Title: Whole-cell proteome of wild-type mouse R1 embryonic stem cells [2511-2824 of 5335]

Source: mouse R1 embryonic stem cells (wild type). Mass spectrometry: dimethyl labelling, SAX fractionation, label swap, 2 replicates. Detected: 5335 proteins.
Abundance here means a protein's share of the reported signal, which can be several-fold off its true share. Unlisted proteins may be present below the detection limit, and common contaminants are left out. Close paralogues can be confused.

2511. Znf330 – Zinc finger protein 330 | 31 ppm
2512. Pno1 – RNA-binding protein PNO1 | 31 ppm
2513. Ptprf – Receptor-type tyrosine-protein phosphatase F | 31 ppm
2514. Raly – RNA-binding protein Raly | 31 ppm
2515. Cpne1 – Copine-1 | 31 ppm
2516. Ctdp1 – RNA polymerase II subunit A C-terminal domain phosphatase | 31 ppm
2517. Lypla2 – Acyl-protein thioesterase 2 | 31 ppm
2518. N4bp2 – NEDD4-binding protein 2-like 2 | 31 ppm
2519. Commd10 – COMM domain-containing protein 10 | 31 ppm
2520. Ccnt2 – Cyclin-T2 | 31 ppm
2521. Mfap1 – Microfibrillar-associated protein 1 | 31 ppm
2522. Brd4 – Bromodomain-containing protein 4 | 31 ppm
2523. Exoc1 – Exocyst complex component 1 | 30 ppm
2524. Impdh1 – Inosine-5'-monophosphate dehydrogenase 1 | 30 ppm
2525. Niban1 – Protein Niban 1 | 30 ppm
2526. Fam118b – Protein FAM118B | 30 ppm
2527. Myh14 – Myosin-14 | 30 ppm, found in 1 of 2
2528. Fabp3 – Fatty acid-binding protein, heart | 30 ppm
2529. Klc4 – Kinesin light chain 4 | 30 ppm
2530. Rragc – Ras-related GTP-binding protein C | 30 ppm
2531. Plcg1 – 1-phosphatidylinositol 4,5-bisphosphate phosphodiesterase gamma-1 | 30 ppm
2532. Alg2 – Alpha-1,3/1,6-mannosyltransferase ALG2 | 30 ppm
2533. Setd1a – Histone-lysine N-methyltransferase SETD1A | 30 ppm
2534. Q91V76 – Ester hydrolase C11orf54 homolog | 30 ppm
2535. Bod1l – Biorientation of chromosomes in cell division protein 1-like 1 | 30 ppm
2536. Nelfe – Negative elongation factor E | 30 ppm
2537. Gtf3c1 – General transcription factor 3C polypeptide 1 | 30 ppm
2538. Rngtt – mRNA-capping enzyme | 30 ppm
2539. Tbl3 – Transducin beta-like protein 3 | 30 ppm
2540. Tcea3 – Transcription elongation factor A protein 3 | 30 ppm
2541. Ndufc2 – NADH dehydrogenase [ubiquinone] 1 subunit C2 | 30 ppm
2542. Cog1 – Conserved oligomeric Golgi complex subunit 1 | 30 ppm
2543. Fcsk – L-fucose kinase | 30 ppm
2544. Fam114a2 – Protein FAM114A2 | 30 ppm
2545. Uap1l1 – UDP-N-acetylhexosamine pyrophosphorylase-like protein 1 | 30 ppm
2546. Gcc2 – GRIP and coiled-coil domain-containing protein 2 | 30 ppm
2547. Ncapg2 – Condensin-2 complex subunit G2 | 30 ppm
2548. Ugp2 – UTP--glucose-1-phosphate uridylyltransferase | 30 ppm
2549. Necap1 – Adaptin ear-binding coat-associated protein 1 | 30 ppm
2550. Mical1 – [F-actin]-monooxygenase MICAL1 | 30 ppm
2551. Unc119b – Protein unc-119 homolog B | 30 ppm
2552. Tmem214 – Transmembrane protein 214 | 30 ppm
2553. Dpcd – Protein DPCD | 30 ppm
2554. Gatd1 – Glutamine amidotransferase-like class 1 domain-containing protein 1 | 30 ppm
2555. Med9 – Mediator of RNA polymerase II transcription subunit 9 | 30 ppm
2556. Med23 – Mediator of RNA polymerase II transcription subunit 23 | 30 ppm
2557. Sec11a – Signal peptidase complex catalytic subunit SEC11A | 30 ppm
2558. Zdbf2 – DBF4-type zinc finger-containing protein 2 homolog | 30 ppm
2559. Ndufb6 – NADH dehydrogenase [ubiquinone] 1 beta subcomplex subunit 6 | 30 ppm
2560. Atp5f1d – ATP synthase F(1) complex subunit delta, mitochondrial | 30 ppm
2561. Rars2 – Probable arginine--tRNA ligase, mitochondrial | 30 ppm
2562. Cdc42ep4 – Cdc42 effector protein 4 | 30 ppm
2563. Osbpl9 – Oxysterol-binding protein-related protein 9 | 30 ppm
2564. Cog2 – Conserved oligomeric Golgi complex subunit 2 | 29 ppm
2565. Tradd – Tumor necrosis factor receptor type 1-associated DEATH domain protein | 29 ppm
2566. Cpt2 – Carnitine O-palmitoyltransferase 2, mitochondrial | 29 ppm
2567. Tbl2 – Transducin beta-like protein 2 | 29 ppm
2568. Aldh3a2 – Aldehyde dehydrogenase family 3 member A2 | 29 ppm
2569. Eral1 – GTPase Era, mitochondrial | 29 ppm
2570. Psme2 – Proteasome activator complex subunit 2 | 29 ppm
2571. Rnf114 – E3 ubiquitin-protein ligase RNF114 | 29 ppm
2572. Ska3 – SKA complex subunit 3 | 29 ppm
2573. Plod1 – Procollagen-lysine,2-oxoglutarate 5-dioxygenase 1 | 29 ppm
2574. Strn4 – Striatin-4 | 29 ppm
2575. Naf1 – H/ACA ribonucleoprotein complex non-core subunit NAF1 | 29 ppm
2576. Tma16 – Translation machinery-associated protein 16 | 29 ppm
2577. Nherf1 – Na(+)/H(+) exchange regulatory cofactor NHE-RF1 | 29 ppm
2578. Tollip – Toll-interacting protein | 29 ppm
2579. Atg2b – Autophagy-related protein 2 homolog B | 29 ppm
2580. Tk1 – Thymidine kinase, cytosolic | 29 ppm
2581. Atp6v1g1 – V-type proton ATPase subunit G 1 | 29 ppm
2582. Mettl13 – eEF1A lysine and N-terminal methyltransferase | 29 ppm
2583. Myadm – Myeloid-associated differentiation marker | 29 ppm
2584. H1-3 – Histone H1.3 | 29 ppm
2585. Pggt1b – Geranylgeranyl transferase type-1 subunit beta | 29 ppm
2586. Mrpl40 – Large ribosomal subunit protein mL40 | 29 ppm
2587. Smtnl2 – Smoothelin-like protein 2 | 29 ppm
2588. Ecd – Protein ecdysoneless homolog | 29 ppm
2589. Sorl1 – Sortilin-related receptor | 29 ppm
2590. Fads1 – Acyl-CoA (8-3)-desaturase | 29 ppm
2591. Tars2 – Threonine--tRNA ligase, mitochondrial | 29 ppm
2592. Zc3h14 – Zinc finger CCCH domain-containing protein 14 | 29 ppm
2593. Arhgap35 – Rho GTPase-activating protein 35 | 29 ppm
2594. Rrp1b – Ribosomal RNA processing protein 1 homolog B | 29 ppm
2595. Lsm8 – U6 snRNA-associated Sm-like protein LSm8 | 29 ppm
2596. Mrpl1 – Large ribosomal subunit protein uL1m | 29 ppm
2597. Q3THE6 – Ferritin | 29 ppm
2598. Tfdp1 – Transcription factor Dp-1 | 29 ppm
2599. Pigs – GPI-anchor transamidase component PIGS | 29 ppm
2600. Lig3 – DNA ligase 3 | 29 ppm
2601. Dpy30 – Protein dpy-30 homolog | 29 ppm
2602. Pisd – Phosphatidylserine decarboxylase proenzyme, mitochondrial | 28 ppm
2603. Tubgcp4 – Gamma-tubulin complex component 4 | 28 ppm
2604. Micos13 – MICOS complex subunit MIC13 | 28 ppm
2605. Plbd2 – Putative phospholipase B-like 2 | 28 ppm
2606. Krt8 – Keratin, type II cytoskeletal 8 | 28 ppm
2607. Necap2 – Adaptin ear-binding coat-associated protein 2 | 28 ppm
2608. Lamtor1 – Ragulator complex protein LAMTOR1 | 28 ppm
2609. Efhd2 – EF-hand domain-containing protein D2 | 28 ppm
2610. Tmtc3 – Protein O-mannosyl-transferase TMTC3 | 28 ppm
2611. Znhit6 – Box C/D snoRNA protein 1 | 28 ppm
2612. Hint2 – Adenosine 5'-monophosphoramidase HINT2 | 28 ppm
2613. Tgs1 – Trimethylguanosine synthase | 28 ppm
2614. Eif4ebp1 – Eukaryotic translation initiation factor 4E-binding protein 1 | 28 ppm
2615. Cetn2 – Centrin-2 | 28 ppm
2616. Aar2 – Protein AAR2 homolog | 28 ppm
2617. Trappc8 – TPPC8 first Ig-like domain-containing protein | 28 ppm
2618. Pip4k2c – Phosphatidylinositol 5-phosphate 4-kinase type-2 gamma | 28 ppm
2619. Tbx3 – T-box transcription factor TBX3 | 28 ppm
2620. Bex1 – Protein BEX1 | 28 ppm
2621. Smg1 – Serine/threonine-protein kinase SMG1 | 28 ppm
2622. Pdcd2 – Programmed cell death protein 2 | 28 ppm
2623. Rbm22 – Pre-mRNA-splicing factor RBM22 | 28 ppm
2624. Drap1 – Dr1-associated corepressor | 28 ppm
2625. Srp14 – Signal recognition particle 14 kDa protein | 28 ppm
2626. Recql – ATP-dependent DNA helicase Q1 | 28 ppm
2627. Eps15 – Epidermal growth factor receptor substrate 15 | 28 ppm
2628. Kpna1 – Importin subunit alpha-5 | 28 ppm
2629. Fbxo15 – F-box only protein 15 | 28 ppm
2630. Q5EBG8 – Uncharacterized protein C1orf50 homolog | 28 ppm
2631. Hus1 – Checkpoint protein HUS1 | 28 ppm
2632. Zmpste24 – CAAX prenyl protease 1 homolog | 28 ppm
2633. Ube2e1 – Ubiquitin-conjugating enzyme E2 E1 | 28 ppm
2634. Pafah1b2 – Platelet-activating factor acetylhydrolase IB subunit alpha2 | 28 ppm
2635. Rbmxl2 | 28 ppm
2636. Arpc1a – Actin-related protein 2/3 complex subunit 1A | 28 ppm
2637. Morc2a – ATPase MORC2A | 28 ppm
2638. Dhtkd1 – 2-oxoadipate dehydrogenase complex component E1 | 28 ppm
2639. Pias4 – E3 SUMO-protein ligase PIAS4 | 28 ppm
2640. Nav1 – Neuron navigator 1 | 28 ppm
2641. Dynlt1 – Dynein light chain Tctex-type 1 | 28 ppm
2642. Vps51 – Vacuolar protein sorting-associated protein 51 homolog | 28 ppm
2643. Pdia5 – Protein disulfide-isomerase A5 | 28 ppm
2644. Emg1 – Ribosomal RNA small subunit methyltransferase NEP1 | 28 ppm
2645. Eif1ad – Probable RNA-binding protein EIF1AD | 27 ppm
2646. Timm9 – Mitochondrial import inner membrane translocase subunit Tim9 | 27 ppm
2647. Slc7a5 – Large neutral amino acids transporter small subunit 1 | 27 ppm
2648. Tra2a – Transformer-2 protein homolog alpha | 27 ppm
2649. Ogfr – Opioid growth factor receptor | 27 ppm
2650. Cyb5r1 – NADH-cytochrome b5 reductase 1 | 27 ppm
2651. Lonp2 – Lon protease homolog 2, peroxisomal | 27 ppm
2652. Ints14 – Integrator complex subunit 14 | 27 ppm
2653. Sf3b6 – Splicing factor 3B subunit 6 | 27 ppm
2654. Mest – Mesoderm-specific transcript protein | 27 ppm
2655. Strn – Striatin | 27 ppm
2656. Golga4 – Golgin subfamily A member 4 | 27 ppm
2657. Csnk1e – Casein kinase I isoform epsilon | 27 ppm
2658. Gtf2h2 – General transcription factor IIH subunit 2 | 27 ppm
2659. Trmt10c – tRNA methyltransferase 10 homolog C | 27 ppm
2660. Ube2h – Ubiquitin-conjugating enzyme E2 H | 27 ppm
2661. Eea1 – Early endosome antigen 1 | 27 ppm
2662. Osbpl11 – Oxysterol-binding protein-related protein 11 | 27 ppm
2663. Galk2 – N-acetylgalactosamine kinase | 27 ppm
2664. Gga1 – ADP-ribosylation factor-binding protein GGA1 | 27 ppm
2665. Akap13 – A-kinase anchor protein 13 | 27 ppm, found in 1 of 2
2666. Grcc10 – Protein C10 | 27 ppm
2667. Tulp3 – Tubby-related protein 3 | 27 ppm
2668. Galm – Galactose mutarotase | 27 ppm
2669. Mettl2 – tRNA N(3)-cytidine methyltransferase METTL2 | 27 ppm
2670. Cdk7 – Cyclin-dependent kinase 7 | 27 ppm
2671. Vps53 – Vacuolar protein sorting-associated protein 53 homolog | 27 ppm
2672. Trappc11 – Trafficking protein particle complex subunit 11 | 27 ppm
2673. Ncdn – Neurochondrin | 27 ppm
2674. Exoc6b – Exocyst complex component 6B | 27 ppm
2675. Ttc9c – Tetratricopeptide repeat protein 9C | 27 ppm
2676. Q3TQI7 – Splicing factor C9orf78 homolog | 27 ppm
2677. Scyl1 – N-terminal kinase-like protein | 27 ppm
2678. Rab4a – Ras-related protein Rab-4A | 27 ppm
2679. Lsm12 – Protein LSM12 | 27 ppm
2680. Dpysl2 – Dihydropyrimidinase-related protein 2 | 27 ppm
2681. Gm16519 | 27 ppm
2682. Rbm34 – RNA-binding protein 34 | 27 ppm
2683. Znf598 – E3 ubiquitin-protein ligase ZNF598 | 27 ppm
2684. Gar1 – H/ACA ribonucleoprotein complex subunit 1 | 27 ppm
2685. Pwp2 – Periodic tryptophan protein 2 homolog | 27 ppm
2686. Ppp2r5c – Serine/threonine-protein phosphatase 2A 56 kDa regulatory subunit gamma isoform | 27 ppm
2687. Wdr36 – WD repeat domain 36 | 27 ppm
2688. Rex1bd – Required for excision 1-B domain-containing protein | 26 ppm
2689. Srsf10 – Serine/arginine-rich splicing factor 10 | 26 ppm
2690. Nelfcd – Negative elongation factor D | 26 ppm
2691. Kank2 – KN motif and ankyrin repeat domain-containing protein 2 | 26 ppm
2692. Bud23 – 18S rRNA (guanine-N(7))-methyltransferase | 26 ppm
2693. Mob4 – MOB-like protein phocein | 26 ppm
2694. Rbm7 – RNA-binding protein 7 | 26 ppm
2695. Gins1 – DNA replication complex GINS protein PSF1 | 26 ppm
2696. Espl1 – Separin | 26 ppm
2697. Chchd2 – Coiled-coil-helix-coiled-coil-helix domain-containing protein 2 | 26 ppm
2698. Taf9/Taf9b – Transcription initiation factor TFIID subunit 9 | 26 ppm
2699. Tia1 – Cytotoxic granule associated RNA binding protein TIA1 | 26 ppm
2700. Ythdf1 – YTH domain-containing family protein 1 | 26 ppm
2701. Ppic – Peptidyl-prolyl cis-trans isomerase C | 26 ppm
2702. Cnot7 – CCR4-NOT transcription complex subunit 7 | 26 ppm
2703. Ndufaf7 – Protein arginine methyltransferase NDUFAF7, mitochondrial | 26 ppm
2704. Plcb4 – Phosphoinositide phospholipase C | 26 ppm
2705. Galnt2 – Polypeptide N-acetylgalactosaminyltransferase 2 | 26 ppm
2706. Scly – Selenocysteine lyase | 26 ppm
2707. Ndufaf2 – NADH dehydrogenase [ubiquinone] 1 alpha subcomplex assembly factor 2 | 26 ppm
2708. Pura – Transcriptional activator protein Pur-alpha | 26 ppm
2709. Rptor – Regulatory-associated protein of mTOR | 26 ppm
2710. Acad8 – Isobutyryl-CoA dehydrogenase, mitochondrial | 26 ppm
2711. Ndufa6 – NADH dehydrogenase [ubiquinone] 1 alpha subcomplex subunit 6 | 26 ppm
2712. S100a11 – Protein S100-A11 | 26 ppm
2713. Cdc27 – Cell division cycle protein 27 homolog | 26 ppm
2714. Ulk1 – Serine/threonine-protein kinase ULK1 | 26 ppm
2715. Cep55 – Centrosomal protein of 55 kDa | 26 ppm
2716. Pcca – Propionyl-CoA carboxylase alpha chain, mitochondrial | 26 ppm
2717. Stam2 – Signal transducing adapter molecule 2 | 26 ppm
2718. Coprs – Coordinator of PRMT5 and differentiation stimulator | 26 ppm
2719. Psmd9 – 26S proteasome non-ATPase regulatory subunit 9 | 26 ppm
2720. Tsc2 – Tuberin | 26 ppm
2721. Vars2 – Valine--tRNA ligase, mitochondrial | 26 ppm
2722. Epha4 – Ephrin type-A receptor 4 | 26 ppm
2723. Zmym4 – Zinc finger MYM-type protein 4 | 26 ppm
2724. Serpinb9b – R86 | 26 ppm
2725. Tada3 – Transcriptional adapter 3 | 26 ppm
2726. Mrps21 – Small ribosomal subunit protein bS21m | 26 ppm, found in 1 of 2
2727. Sap30 – Histone deacetylase complex subunit SAP30 | 26 ppm
2728. Glb1 – Beta-galactosidase | 26 ppm
2729. Rhot2 – Mitochondrial Rho GTPase 2 | 26 ppm
2730. Nadk – NAD kinase | 26 ppm
2731. Vps41 – Vacuolar protein sorting-associated protein 41 homolog | 26 ppm
2732. Prpf18 – Pre-mRNA-splicing factor 18 | 26 ppm
2733. Dck – Deoxycytidine kinase | 26 ppm
2734. Fsd1 – Fibronectin type III and SPRY domain-containing protein 1 | 26 ppm
2735. Pcyox1l – Prenylcysteine oxidase 1-like | 26 ppm
2736. Hagh – Hydroxyacylglutathione hydrolase, mitochondrial | 26 ppm
2737. Rbp1 – Retinol-binding protein 1 | 26 ppm
2738. Ppp3ca – Protein phosphatase 3 catalytic subunit alpha | 26 ppm
2739. Thoc5 – THO complex subunit 5 homolog | 26 ppm
2740. Cryzl1 – Quinone oxidoreductase-like protein 1 | 26 ppm
2741. Riok3 – Serine/threonine-protein kinase RIO3 | 26 ppm
2742. Eaf1 – ELL-associated factor 1 | 26 ppm
2743. Parl – Presenilin-associated rhomboid-like protein, mitochondrial | 26 ppm
2744. Nadk2 – NAD kinase 2, mitochondrial | 26 ppm
2745. Ark2n – Protein ARK2N | 25 ppm
2746. Ampd2 – AMP deaminase 2 | 25 ppm
2747. Chmp2a – Charged multivesicular body protein 2a | 25 ppm
2748. Tprg1l – Tumor protein p63-regulated gene 1-like protein | 25 ppm
2749. Sqstm1 – Sequestosome-1 | 25 ppm
2750. Ndufb11 – NADH dehydrogenase [ubiquinone] 1 beta subcomplex subunit 11, mitochondrial | 25 ppm
2751. Ptpn11 – Tyrosine-protein phosphatase non-receptor type 11 | 25 ppm
2752. Pole4 – DNA polymerase epsilon subunit 4 | 25 ppm
2753. Utrn – Utrophin | 25 ppm
2754. Abitram – Protein Abitram | 25 ppm
2755. Baiap2 – BAR/IMD domain-containing adapter protein 2 | 25 ppm
2756. Cd2bp2 – CD2 antigen cytoplasmic tail-binding protein 2 | 25 ppm
2757. Rhot1 – Mitochondrial Rho GTPase 1 | 25 ppm
2758. Pdcd11 – Protein RRP5 homolog | 25 ppm
2759. Cenph – Centromere protein H | 25 ppm
2760. Prxl2a – Peroxiredoxin-like 2A | 25 ppm
2761. Hax1 – HCLS1-associated protein X-1 | 25 ppm
2762. Gatd3 – Glutamine amidotransferase-like class 1 domain-containing protein 3, mitochondrial | 25 ppm
2763. Strbp – Spermatid perinuclear RNA-binding protein | 25 ppm
2764. Cwf19l1 – CWF19-like protein 1 | 25 ppm
2765. Fkbp11 – Peptidyl-prolyl cis-trans isomerase FKBP11 | 25 ppm
2766. Vps26b – Vacuolar protein sorting-associated protein 26B | 25 ppm
2767. Adprs – ADP-ribosylhydrolase ARH3 | 25 ppm
2768. DSCC1 – Sister chromatid cohesion protein DCC1 | 25 ppm
2769. Dcaf7 – DDB1- and CUL4-associated factor 7 | 25 ppm
2770. Llgl1 – Lethal(2) giant larvae protein homolog 1 | 25 ppm
2771. Ubxn6 – UBX domain-containing protein 6 | 25 ppm
2772. Glrx – Glutaredoxin-1 | 25 ppm
2773. Ociad1 – OCIA domain-containing protein 1 | 25 ppm
2774. Aars2 – Alanine--tRNA ligase, mitochondrial | 25 ppm
2775. Aldh1b1 – Aldehyde dehydrogenase X, mitochondrial | 25 ppm
2776. Pom121 – Nuclear envelope pore membrane protein POM 121 | 25 ppm
2777. Hbs1l – HBS1-like protein | 25 ppm
2778. Ube2g2 – Ubiquitin-conjugating enzyme E2 G2 | 25 ppm
2779. Vcpip1 – Deubiquitinating protein VCPIP1 | 25 ppm
2780. Gls – Glutaminase kidney isoform, mitochondrial | 25 ppm
2781. Oas1a – 2'-5'-oligoadenylate synthase 1A | 25 ppm
2782. Nfyc – Nuclear transcription factor Y subunit gamma | 25 ppm
2783. Xpnpep3 – Xaa-Pro aminopeptidase 3 | 25 ppm
2784. Slc38a4 – Sodium-coupled neutral amino acid transporter 4 | 25 ppm
2785. Fis1 – Mitochondrial fission 1 protein | 25 ppm
2786. Fhip2a – FHF complex subunit HOOK interacting protein 2A | 25 ppm
2787. Cnot2 – CCR4-NOT transcription complex subunit 2 | 25 ppm
2788. Dusp12 – Dual specificity protein phosphatase 12 | 25 ppm
2789. Cog5 – Conserved oligomeric Golgi complex subunit 5 | 25 ppm
2790. Utp4 – U3 small nucleolar RNA-associated protein 4 homolog | 25 ppm
2791. Erf – ETS domain-containing transcription factor ERF | 25 ppm
2792. Cfl2 – Cofilin-2 | 25 ppm
2793. Spryd4 – SPRY domain-containing protein 4 | 24 ppm
2794. Ldlr – Low-density lipoprotein receptor | 24 ppm
2795. Ercc3 – General transcription and DNA repair factor IIH helicase/translocase subunit XPB | 24 ppm
2796. Basp1 – Brain acid soluble protein 1 | 24 ppm
2797. Rsrc2 – Arginine/serine-rich coiled-coil protein 2 | 24 ppm
2798. Mrpl13 – Large ribosomal subunit protein uL13m | 24 ppm
2799. Lztfl1 – Leucine zipper transcription factor-like protein 1 | 24 ppm
2800. Tmed7 – Transmembrane emp24 domain-containing protein 7 | 24 ppm
2801. Cmtm7 – CKLF-like MARVEL transmembrane domain-containing protein 7 | 24 ppm
2802. Mrpl58 – Large ribosomal subunit protein mL62 | 24 ppm
2803. FAM120A – Constitutive coactivator of PPAR-gamma-like protein 1 | 24 ppm
2804. Grk2 – Beta-adrenergic receptor kinase 1 | 24 ppm
2805. Gosr1 – Golgi SNAP receptor complex member 1 | 24 ppm
2806. Dctd – Deoxycytidylate deaminase | 24 ppm
2807. Pdcl – Phosducin-like protein | 24 ppm
2808. Stat1 – Signal transducer and activator of transcription 1 | 24 ppm
2809. Spdl1 – Protein Spindly | 24 ppm
2810. Kif22 – Kinesin-like protein KIF22 | 24 ppm
2811. Fastkd2 – FAST kinase domain-containing protein 2, mitochondrial | 24 ppm
2812. Exoc7 – Exocyst complex component 7 | 24 ppm
2813. Fam162a – Protein FAM162A | 24 ppm
2814. Tmx1 – Thioredoxin-related transmembrane protein 1 | 24 ppm
2815. Plod2 – Procollagen-lysine,2-oxoglutarate 5-dioxygenase 2 | 24 ppm
2816. Ppfibp1 – Liprin-beta-1 | 24 ppm
2817. Ranbp17 – Ran-binding protein 17 | 24 ppm
2818. Hscb – Iron-sulfur cluster co-chaperone protein HscB | 24 ppm
2819. Vps33a – Vacuolar protein sorting-associated protein 33A | 24 ppm
2820. Wasl – Actin nucleation-promoting factor WASL | 24 ppm
2821. Ints12 – Integrator complex subunit 12 | 24 ppm
2822. Asrgl1 – Isoaspartyl peptidase/L-asparaginase | 24 ppm
2823. Blvra – Biliverdin reductase A | 24 ppm
2824. Snx12 – Sorting nexin-12 | 24 ppm